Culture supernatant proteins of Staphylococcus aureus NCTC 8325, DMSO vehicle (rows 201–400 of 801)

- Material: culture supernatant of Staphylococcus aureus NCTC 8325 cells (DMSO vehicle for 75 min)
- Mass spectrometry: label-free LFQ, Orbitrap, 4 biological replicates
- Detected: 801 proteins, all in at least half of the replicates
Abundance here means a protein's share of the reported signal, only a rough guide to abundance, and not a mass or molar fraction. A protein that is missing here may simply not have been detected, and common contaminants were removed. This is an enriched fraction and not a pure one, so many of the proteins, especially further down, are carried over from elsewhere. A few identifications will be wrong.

{"rank": 201, "gene name": "rpsB", "protein": "Small ribosomal subunit protein uS2", "abundance (%)": 0.074}
{"rank": 202, "gene name": "rnj1", "protein": "Ribonuclease J 1", "abundance (%)": 0.074}
{"rank": 203, "gene name": "SAOUHSC_02577", "protein": "Putative 2-hydroxyacid dehydrogenase SAOUHSC_02577", "abundance (%)": 0.073}
{"rank": 204, "gene name": "SAOUHSC_01193", "protein": "Uncharacterized protein SAOUHSC_01193", "abundance (%)": 0.072}
{"rank": 205, "gene name": "SAOUHSC_00878", "protein": "Type II NADH:quinone oxidoreductase", "abundance (%)": 0.072}
{"rank": 206, "gene name": "SAOUHSC_01243", "protein": "Transcription termination-antitermination factor, putative", "abundance (%)": 0.071}
{"rank": 207, "gene name": "fbp", "protein": "Fructose-1,6-bisphosphatase class 3", "abundance (%)": 0.071}
{"rank": 208, "gene name": "oatA", "protein": "O-acetyltransferase OatA", "abundance (%)": 0.071}
{"rank": 209, "gene name": "purA", "protein": "Adenylosuccinate synthetase", "abundance (%)": 0.071}
{"rank": 210, "gene name": "clpL", "protein": "ATP-dependent Clp protease ATP-binding subunit ClpL", "abundance (%)": 0.07}
{"rank": 211, "gene name": "SAOUHSC_02092", "protein": "Aminopeptidase PepS, putative", "abundance (%)": 0.069}
{"rank": 212, "gene name": "rpsL", "protein": "Small ribosomal subunit protein uS12", "abundance (%)": 0.068}
{"rank": 213, "gene name": "rpsH", "protein": "Small ribosomal subunit protein uS8", "abundance (%)": 0.068}
{"rank": 214, "gene name": "SAOUHSC_00951", "protein": "Putative phosphoesterase SAOUHSC_00951", "abundance (%)": 0.067}
{"rank": 215, "gene name": "cysS", "protein": "Cysteine--tRNA ligase", "abundance (%)": 0.067}
{"rank": 216, "gene name": "selX", "protein": "Enterotoxin-like toxin X", "abundance (%)": 0.066}
{"rank": 217, "gene name": "SAOUHSC_01332", "protein": "CAP domain-containing protein", "abundance (%)": 0.066}
{"rank": 218, "gene name": "SAOUHSC_02554", "protein": "Fe/B12 periplasmic-binding domain-containing protein", "abundance (%)": 0.065}
{"rank": 219, "gene name": "sle1", "protein": "N-acetylmuramoyl-L-alanine amidase sle1", "abundance (%)": 0.065}
{"rank": 220, "gene name": "SAOUHSC_01901", "protein": "Transaldolase", "abundance (%)": 0.064}
{"rank": 221, "gene name": "rpsI", "protein": "Small ribosomal subunit protein uS9", "abundance (%)": 0.064}
{"rank": 222, "gene name": "SAOUHSC_00349", "protein": "Single-stranded DNA-binding protein", "abundance (%)": 0.063}
{"rank": 223, "gene name": "map", "protein": "Methionine aminopeptidase", "abundance (%)": 0.063}
{"rank": 224, "gene name": "frr", "protein": "Ribosome-recycling factor", "abundance (%)": 0.063}
{"rank": 225, "gene name": "rplN", "protein": "Large ribosomal subunit protein uL14", "abundance (%)": 0.063}
{"rank": 226, "gene name": "SAOUHSC_02409", "protein": "Arginase", "abundance (%)": 0.063}
{"rank": 227, "gene name": "prsA", "protein": "Foldase protein PrsA", "abundance (%)": 0.063}
{"rank": 228, "gene name": "odhB", "protein": "Dihydrolipoyllysine-residue succinyltransferase component of 2-oxoglutarate dehydrogenase complex", "abundance (%)": 0.062}
{"rank": 229, "gene name": "nagD", "protein": "Acid sugar phosphatase", "abundance (%)": 0.061}
{"rank": 230, "gene name": "SAOUHSC_00717", "protein": "DM13 domain-containing protein", "abundance (%)": 0.061}
{"rank": 231, "gene name": "SAOUHSC_01198", "protein": "Malonyl CoA-acyl carrier protein transacylase", "abundance (%)": 0.061}
{"rank": 232, "gene name": "SAOUHSC_02855", "protein": "LysM domain protein", "abundance (%)": 0.061}
{"rank": 233, "gene name": "rplP", "protein": "Large ribosomal subunit protein uL16", "abundance (%)": 0.06}
{"rank": 234, "gene name": "trxA", "protein": "Thioredoxin", "abundance (%)": 0.06}
{"rank": 235, "gene name": "SAOUHSC_01014", "protein": "Amidophosphoribosyltransferase", "abundance (%)": 0.06}
{"rank": 236, "gene name": "argF", "protein": "Ornithine carbamoyltransferase", "abundance (%)": 0.06}
{"rank": 237, "gene name": "pgcA", "protein": "Phosphoglucomutase", "abundance (%)": 0.059}
{"rank": 238, "gene name": "SAOUHSC_00848", "protein": "Fe-S cluster assembly protein SufD", "abundance (%)": 0.059}
{"rank": 239, "gene name": "lysS", "protein": "Lysine--tRNA ligase", "abundance (%)": 0.059}
{"rank": 240, "gene name": "SAOUHSC_01256", "protein": "Insulinase family protein", "abundance (%)": 0.058}
{"rank": 241, "gene name": "SAOUHSC_01199", "protein": "3-oxoacyl-(Acyl-carrier-protein) reductase, putative", "abundance (%)": 0.058}
{"rank": 242, "gene name": "rpsF", "protein": "Small ribosomal subunit protein bS6", "abundance (%)": 0.058}
{"rank": 243, "gene name": "gyrA", "protein": "DNA gyrase subunit A", "abundance (%)": 0.058}
{"rank": 244, "gene name": "SAOUHSC_01646", "protein": "Glucokinase, putative", "abundance (%)": 0.057}
{"rank": 245, "gene name": "SAOUHSC_02257", "protein": "Membrane anchored protein", "abundance (%)": 0.056}
{"rank": 246, "gene name": "SAOUHSC_02978", "protein": "Phage infection protein, putative", "abundance (%)": 0.056}
{"rank": 247, "gene name": "SAOUHSC_00985", "protein": "Enoyl-CoA hydratase/isomerase family protein, putative", "abundance (%)": 0.056}
{"rank": 248, "gene name": "SAOUHSC_01852", "protein": "Chorismate mutase domain-containing protein", "abundance (%)": 0.055}
{"rank": 249, "gene name": "traP", "protein": "Signal transduction protein TRAP", "abundance (%)": 0.055}
{"rank": 250, "gene name": "hutI", "protein": "Imidazolonepropionase", "abundance (%)": 0.055}
{"rank": 251, "gene name": "SAOUHSC_00749", "protein": "Fe/B12 periplasmic-binding domain-containing protein", "abundance (%)": 0.054}
{"rank": 252, "gene name": "rpsO", "protein": "Small ribosomal subunit protein uS15", "abundance (%)": 0.054}
{"rank": 253, "gene name": "alaS", "protein": "Alanine--tRNA ligase", "abundance (%)": 0.053}
{"rank": 254, "gene name": "SAOUHSC_01627", "protein": "Lipoprotein", "abundance (%)": 0.053}
{"rank": 255, "gene name": "SAOUHSC_01153", "protein": "Pyridoxal phosphate homeostasis protein", "abundance (%)": 0.052}
{"rank": 256, "gene name": "SAOUHSC_00918", "protein": "Truncated MHC class II analog protein", "abundance (%)": 0.052}
{"rank": 257, "gene name": "aspS", "protein": "Aspartate--tRNA ligase", "abundance (%)": 0.052}
{"rank": 258, "gene name": "SAOUHSC_00912", "protein": "ATP-dependent Clp protease, ATP-binding subunit ClpB", "abundance (%)": 0.052}
{"rank": 259, "gene name": "SAOUHSC_01005", "protein": "Pesticidal crystal protein Cry22Aa Ig-like domain-containing protein", "abundance (%)": 0.051}
{"rank": 260, "gene name": "rpsG", "protein": "Small ribosomal subunit protein uS7", "abundance (%)": 0.051}
{"rank": 261, "gene name": "emp", "protein": "Extracellular matrix protein-binding protein emp", "abundance (%)": 0.051}
{"rank": 262, "gene name": "pdxS", "protein": "Pyridoxal 5'-phosphate synthase subunit PdxS", "abundance (%)": 0.051}
{"rank": 263, "gene name": "SAOUHSC_00369", "protein": "DNA-binding protein", "abundance (%)": 0.05}
{"rank": 264, "gene name": "gcvT", "protein": "Aminomethyltransferase", "abundance (%)": 0.05}
{"rank": 265, "gene name": "rplD", "protein": "Large ribosomal subunit protein uL4", "abundance (%)": 0.05}
{"rank": 266, "gene name": "ftsH", "protein": "ATP-dependent zinc metalloprotease FtsH", "abundance (%)": 0.05}
{"rank": 267, "gene name": "SAOUHSC_01392", "protein": "ABC transporter, ATP-binding protein, putative", "abundance (%)": 0.05}
{"rank": 268, "gene name": "cntA", "protein": "Metal-staphylopine-binding protein CntA", "abundance (%)": 0.05}
{"rank": 269, "gene name": "SAOUHSC_01858", "protein": "tRNA-binding domain-containing protein", "abundance (%)": 0.05}
{"rank": 270, "gene name": "cshA", "protein": "DEAD-box ATP-dependent RNA helicase CshA", "abundance (%)": 0.049}
{"rank": 271, "gene name": "SAOUHSC_02583", "protein": "Transcriptional regulator, putative", "abundance (%)": 0.048}
{"rank": 272, "gene name": "glmM", "protein": "Phosphoglucosamine mutase", "abundance (%)": 0.048}
{"rank": 273, "gene name": "SAOUHSC_02827", "protein": "Uncharacterized protein", "abundance (%)": 0.048}
{"rank": 274, "gene name": "pheS", "protein": "Phenylalanine--tRNA ligase alpha subunit", "abundance (%)": 0.047}
{"rank": 275, "gene name": "SAOUHSC_00963", "protein": "Lipoyltransferase and lipoate-protein ligase, putative", "abundance (%)": 0.047}
{"rank": 276, "gene name": "SAOUHSC_02043", "protein": "Phage head protein, putative", "abundance (%)": 0.047}
{"rank": 277, "gene name": "rplR", "protein": "Large ribosomal subunit protein uL18", "abundance (%)": 0.047}
{"rank": 278, "gene name": "SAOUHSC_00535", "protein": "Uncharacterized epimerase/dehydratase SAOUHSC_00535", "abundance (%)": 0.046}
{"rank": 279, "gene name": "SAOUHSC_01782", "protein": "Nudix hydrolase domain-containing protein", "abundance (%)": 0.046}
{"rank": 280, "gene name": "SAOUHSC_00742", "protein": "Ribonucleoside-diphosphate reductase", "abundance (%)": 0.046}
{"rank": 281, "gene name": "SAOUHSC_02022", "protein": "Phage tail fiber protein, putative", "abundance (%)": 0.046}
{"rank": 282, "gene name": "SAOUHSC_02690", "protein": "ZinT domain-containing protein", "abundance (%)": 0.045}
{"rank": 283, "gene name": "grpE", "protein": "Protein GrpE", "abundance (%)": 0.044}
{"rank": 284, "gene name": "SAOUHSC_02048", "protein": "Phage portal protein, SPP1 family", "abundance (%)": 0.044}
{"rank": 285, "gene name": "SAOUHSC_01613", "protein": "2-oxoisovalerate dehydrogenase, E1 component, alpha subunit, putative", "abundance (%)": 0.044}
{"rank": 286, "gene name": "SAOUHSC_01499", "protein": "Uncharacterized protein", "abundance (%)": 0.044}
{"rank": 287, "gene name": "SAOUHSC_02071", "protein": "Single-strand DNA-binding protein, putative", "abundance (%)": 0.044}
{"rank": 288, "gene name": "ppaC", "protein": "Probable manganese-dependent inorganic pyrophosphatase", "abundance (%)": 0.044}
{"rank": 289, "gene name": "SAOUHSC_02143", "protein": "Uncharacterized protein SAOUHSC_02143", "abundance (%)": 0.044}
{"rank": 290, "gene name": "rplT", "protein": "Large ribosomal subunit protein bL20", "abundance (%)": 0.043}
{"rank": 291, "gene name": "hysA", "protein": "Hyaluronate lyase", "abundance (%)": 0.043}
{"rank": 292, "gene name": "clfA", "protein": "Clumping factor A", "abundance (%)": 0.043}
{"rank": 293, "gene name": "rpsM", "protein": "Small ribosomal subunit protein uS13", "abundance (%)": 0.042}
{"rank": 294, "gene name": "SAOUHSC_02929", "protein": "Acetyl-CoA synthetase, putative", "abundance (%)": 0.042}
{"rank": 295, "gene name": "SAOUHSC_02027", "protein": "SLT orf 129-like protein", "abundance (%)": 0.042}
{"rank": 296, "gene name": "ligA", "protein": "DNA ligase", "abundance (%)": 0.041}
{"rank": 297, "gene name": "hemC", "protein": "Porphobilinogen deaminase", "abundance (%)": 0.041}
{"rank": 298, "gene name": "SAOUHSC_01438", "protein": "Scaffold protein Nfu/NifU N-terminal domain-containing protein", "abundance (%)": 0.041}
{"rank": 299, "gene name": "SAOUHSC_02542", "protein": "Molybdopterin biosynthesis protein moeA, putative", "abundance (%)": 0.041}
{"rank": 300, "gene name": "zwf", "protein": "Glucose-6-phosphate 1-dehydrogenase", "abundance (%)": 0.041}
{"rank": 301, "gene name": "sasF", "protein": "Surface protein F", "abundance (%)": 0.04}
{"rank": 302, "gene name": "SAOUHSC_00086", "protein": "3-ketoacyl-acyl carrier protein reductase, putative", "abundance (%)": 0.039}
{"rank": 303, "gene name": "tyrS", "protein": "Tyrosine--tRNA ligase", "abundance (%)": 0.039}
{"rank": 304, "gene name": "sodM", "protein": "Superoxide dismutase [Mn/Fe] 2", "abundance (%)": 0.038}
{"rank": 305, "gene name": "clpP", "protein": "ATP-dependent Clp protease proteolytic subunit", "abundance (%)": 0.038}
{"rank": 306, "gene name": "rpsC", "protein": "Small ribosomal subunit protein uS3", "abundance (%)": 0.038}
{"rank": 307, "gene name": "nadE", "protein": "NH(3)-dependent NAD(+) synthetase", "abundance (%)": 0.037}
{"rank": 308, "gene name": "SAOUHSC_01816", "protein": "Uncharacterized peptidase SAOUHSC_01816", "abundance (%)": 0.037}
{"rank": 309, "gene name": "SAOUHSC_00879", "protein": "Leucine aminopeptidase 2, chloroplastic", "abundance (%)": 0.037}
{"rank": 310, "gene name": "clpX", "protein": "ATP-dependent Clp protease ATP-binding subunit ClpX", "abundance (%)": 0.037}
{"rank": 311, "gene name": "arcC1", "protein": "Carbamate kinase 1", "abundance (%)": 0.036}
{"rank": 312, "gene name": "SAOUHSC_01854", "protein": "Maebl", "abundance (%)": 0.036}
{"rank": 313, "gene name": "proS", "protein": "Proline--tRNA ligase", "abundance (%)": 0.036}
{"rank": 314, "gene name": "hemB", "protein": "Delta-aminolevulinic acid dehydratase", "abundance (%)": 0.035}
{"rank": 315, "gene name": "SAOUHSC_00847", "protein": "ABC transporter, ATP-binding protein, putative", "abundance (%)": 0.035}
{"rank": 316, "gene name": "ssl7", "protein": "Staphylococcal superantigen-like 7", "abundance (%)": 0.035}
{"rank": 317, "gene name": "SAOUHSC_01584", "protein": "Uncharacterized protein", "abundance (%)": 0.034}
{"rank": 318, "gene name": "def", "protein": "Peptide deformylase", "abundance (%)": 0.034}
{"rank": 319, "gene name": "SAOUHSC_01266", "protein": "2-oxoacid:acceptor oxidoreductase subunit alpha", "abundance (%)": 0.034}
{"rank": 320, "gene name": "SAOUHSC_01850", "protein": "Catabolite control protein A", "abundance (%)": 0.034}
{"rank": 321, "gene name": "chp", "protein": "Chemotaxis inhibitory protein", "abundance (%)": 0.034}
{"rank": 322, "gene name": "atpG", "protein": "ATP synthase gamma chain", "abundance (%)": 0.034}
{"rank": 323, "gene name": "SAOUHSC_01415", "protein": "VOC domain-containing protein", "abundance (%)": 0.034}
{"rank": 324, "gene name": "SAOUHSC_02423", "protein": "Probable uridylyltransferase SAOUHSC_02423", "abundance (%)": 0.033}
{"rank": 325, "gene name": "nusG", "protein": "Transcription termination/antitermination protein NusG", "abundance (%)": 0.033}
{"rank": 326, "gene name": "SAOUHSC_01623", "protein": "Acetyl-CoA carboxylase, biotin carboxylase", "abundance (%)": 0.033}
{"rank": 327, "gene name": "SAOUHSC_02121", "protein": "CamS family sex pheromone protein", "abundance (%)": 0.032}
{"rank": 328, "gene name": "srrA", "protein": "Transcriptional regulatory protein SrrA", "abundance (%)": 0.032}
{"rank": 329, "gene name": "SAOUHSC_01601", "protein": "Alpha-amylase", "abundance (%)": 0.032}
{"rank": 330, "gene name": "SAOUHSC_02072", "protein": "Conserved hypothetical phage protein", "abundance (%)": 0.032}
{"rank": 331, "gene name": "SAOUHSC_02133", "protein": "Nicotinate phosphoribosyltransferase", "abundance (%)": 0.032}
{"rank": 332, "gene name": "SAOUHSC_01861", "protein": "Glutamyl aminopeptidase", "abundance (%)": 0.032}
{"rank": 333, "gene name": "SAOUHSC_02549", "protein": "Molybdenum ABC transporter, periplasmic molybdate-binding protein", "abundance (%)": 0.032}
{"rank": 334, "gene name": "purD", "protein": "Phosphoribosylamine--glycine ligase", "abundance (%)": 0.03}
{"rank": 335, "gene name": "murA", "protein": "UDP-N-acetylglucosamine 1-carboxyvinyltransferase", "abundance (%)": 0.03}
{"rank": 336, "gene name": "rpsR", "protein": "Small ribosomal subunit protein bS18", "abundance (%)": 0.03}
{"rank": 337, "gene name": "panB", "protein": "3-methyl-2-oxobutanoate hydroxymethyltransferase", "abundance (%)": 0.03}
{"rank": 338, "gene name": "SAOUHSC_02788", "protein": "Uncharacterized lipoprotein SAOUHSC_02788", "abundance (%)": 0.029}
{"rank": 339, "gene name": "nfo", "protein": "Probable endonuclease 4", "abundance (%)": 0.029}
{"rank": 340, "gene name": "tarJ", "protein": "Ribulose-5-phosphate reductase 1", "abundance (%)": 0.029}
{"rank": 341, "gene name": "hslO", "protein": "33 kDa chaperonin", "abundance (%)": 0.029}
{"rank": 342, "gene name": "hchA", "protein": "Protein/nucleic acid deglycase HchA", "abundance (%)": 0.029}
{"rank": 343, "gene name": "SAOUHSC_02447", "protein": "Enoyl reductase (ER) domain-containing protein", "abundance (%)": 0.029}
{"rank": 344, "gene name": "rnj2", "protein": "Ribonuclease J 2", "abundance (%)": 0.029}
{"rank": 345, "gene name": "SAOUHSC_02430", "protein": "ABC transporter periplasmic binding protein, putative", "abundance (%)": 0.028}
{"rank": 346, "gene name": "SAOUHSC_00818", "protein": "Thermonuclease", "abundance (%)": 0.028}
{"rank": 347, "gene name": "SAOUHSC_02802", "protein": "Fibronectin binding protein B, putative", "abundance (%)": 0.028}
{"rank": 348, "gene name": "rimM", "protein": "Ribosome maturation factor RimM", "abundance (%)": 0.028}
{"rank": 349, "gene name": "rpsK", "protein": "Small ribosomal subunit protein uS11", "abundance (%)": 0.028}
{"rank": 350, "gene name": "SAOUHSC_00835", "protein": "Arsenate reductase", "abundance (%)": 0.027}
{"rank": 351, "gene name": "hlgC", "protein": "Gamma-hemolysin component C", "abundance (%)": 0.027}
{"rank": 352, "gene name": "SAOUHSC_02650", "protein": "Uncharacterized lipoprotein SAOUHSC_02650", "abundance (%)": 0.027}
{"rank": 353, "gene name": "ssl1", "protein": "Staphylococcal superantigen-like 1", "abundance (%)": 0.027}
{"rank": 354, "gene name": "SAOUHSC_00562", "protein": "Phosphomethylpyrimidine kinase", "abundance (%)": 0.027}
{"rank": 355, "gene name": "asp23", "protein": "Alkaline shock protein 23", "abundance (%)": 0.027}
{"rank": 356, "gene name": "sspP", "protein": "Staphopain A", "abundance (%)": 0.026}
{"rank": 357, "gene name": "pepT", "protein": "Peptidase T", "abundance (%)": 0.026}
{"rank": 358, "gene name": "pfkA", "protein": "ATP-dependent 6-phosphofructokinase", "abundance (%)": 0.026}
{"rank": 359, "gene name": "SAOUHSC_01365", "protein": "Uncharacterized protein", "abundance (%)": 0.026}
{"rank": 360, "gene name": "SAOUHSC_02708", "protein": "Gamma-hemolysin h-gamma-ii subunit, putative", "abundance (%)": 0.025}
{"rank": 361, "gene name": "ndk", "protein": "Nucleoside diphosphate kinase", "abundance (%)": 0.025}
{"rank": 362, "gene name": "tpx", "protein": "Probable thiol peroxidase", "abundance (%)": 0.025}
{"rank": 363, "gene name": "mnmG", "protein": "tRNA uridine 5-carboxymethylaminomethyl modification enzyme MnmG", "abundance (%)": 0.025}
{"rank": 364, "gene name": "SAOUHSC_00371", "protein": "General stress protein 17M-like domain-containing protein", "abundance (%)": 0.025}
{"rank": 365, "gene name": "lepA", "protein": "Elongation factor 4", "abundance (%)": 0.025}
{"rank": 366, "gene name": "infA", "protein": "Translation initiation factor IF-1", "abundance (%)": 0.025}
{"rank": 367, "gene name": "psuG", "protein": "Pseudouridine-5-phosphate glycosidase", "abundance (%)": 0.025}
{"rank": 368, "gene name": "hemL2", "protein": "Glutamate-1-semialdehyde 2,1-aminomutase 2", "abundance (%)": 0.025}
{"rank": 369, "gene name": "SAOUHSC_01061", "protein": "Uncharacterized protein", "abundance (%)": 0.025}
{"rank": 370, "gene name": "SAOUHSC_00483", "protein": "S1 RNA binding domain protein", "abundance (%)": 0.025}
{"rank": 371, "gene name": "murC", "protein": "UDP-N-acetylmuramate--L-alanine ligase", "abundance (%)": 0.024}
{"rank": 372, "gene name": "rplL", "protein": "Large ribosomal subunit protein bL12", "abundance (%)": 0.024}
{"rank": 373, "gene name": "SAOUHSC_00356", "protein": "PepSY domain-containing protein", "abundance (%)": 0.024}
{"rank": 374, "gene name": "SAOUHSC_01838", "protein": "Serine protease HtrA-like", "abundance (%)": 0.024}
{"rank": 375, "gene name": "SAOUHSC_02582", "protein": "Putative formate dehydrogenase SAOUHSC_02582", "abundance (%)": 0.024}
{"rank": 376, "gene name": "SAOUHSC_02755", "protein": "Uncharacterized protein", "abundance (%)": 0.024}
{"rank": 377, "gene name": "SAOUHSC_01163", "protein": "Pseudouridine synthase", "abundance (%)": 0.024}
{"rank": 378, "gene name": "SAOUHSC_03045", "protein": "Cold shock protein, putative", "abundance (%)": 0.023}
{"rank": 379, "gene name": "rplW", "protein": "Large ribosomal subunit protein uL23", "abundance (%)": 0.023}
{"rank": 380, "gene name": "SAOUHSC_01187", "protein": "Serine/threonine-protein kinase PrkC", "abundance (%)": 0.023}
{"rank": 381, "gene name": "trpS", "protein": "Tryptophan--tRNA ligase", "abundance (%)": 0.023}
{"rank": 382, "gene name": "SAOUHSC_01794", "protein": "Glyceraldehyde-3-phosphate dehydrogenase", "abundance (%)": 0.023}
{"rank": 383, "gene name": "SAOUHSC_01975", "protein": "Calcineurin-like phosphoesterase domain-containing protein", "abundance (%)": 0.023}
{"rank": 384, "gene name": "tpiA", "protein": "Triosephosphate isomerase", "abundance (%)": 0.023}
{"rank": 385, "gene name": "SAOUHSC_02396", "protein": "Cof-type HAD-IIB family hydrolase", "abundance (%)": 0.022}
{"rank": 386, "gene name": "der", "protein": "GTPase Der", "abundance (%)": 0.022}
{"rank": 387, "gene name": "recA", "protein": "Protein RecA", "abundance (%)": 0.022}
{"rank": 388, "gene name": "topA", "protein": "DNA topoisomerase 1", "abundance (%)": 0.022}
{"rank": 389, "gene name": "femX", "protein": "Lipid II:glycine glycyltransferase", "abundance (%)": 0.022}
{"rank": 390, "gene name": "aldH1", "protein": "4,4'-diaponeurosporen-aldehyde dehydrogenase", "abundance (%)": 0.022}
{"rank": 391, "gene name": "plc", "protein": "1-phosphatidylinositol phosphodiesterase", "abundance (%)": 0.021}
{"rank": 392, "gene name": "SAOUHSC_00834", "protein": "Thioredoxin, putative", "abundance (%)": 0.021}
{"rank": 393, "gene name": "drp35", "protein": "Lactonase drp35", "abundance (%)": 0.021}
{"rank": 394, "gene name": "SAOUHSC_02681", "protein": "Nitrate reductase, alpha subunit", "abundance (%)": 0.021}
{"rank": 395, "gene name": "SAOUHSC_01587", "protein": "Pseudouridine synthase", "abundance (%)": 0.021}
{"rank": 396, "gene name": "ezrA", "protein": "Septation ring formation regulator EzrA", "abundance (%)": 0.021}
{"rank": 397, "gene name": "SAOUHSC_01968", "protein": "HIT domain-containing protein", "abundance (%)": 0.021}
{"rank": 398, "gene name": "SAOUHSC_01455", "protein": "Dynamin N-terminal domain-containing protein", "abundance (%)": 0.021}
{"rank": 399, "gene name": "SAOUHSC_01436", "protein": "Bacilliredoxin SAOUHSC_01436", "abundance (%)": 0.021}
{"rank": 400, "gene name": "SAOUHSC_02900", "protein": "Uncharacterized hydrolase SAOUHSC_02900", "abundance (%)": 0.021}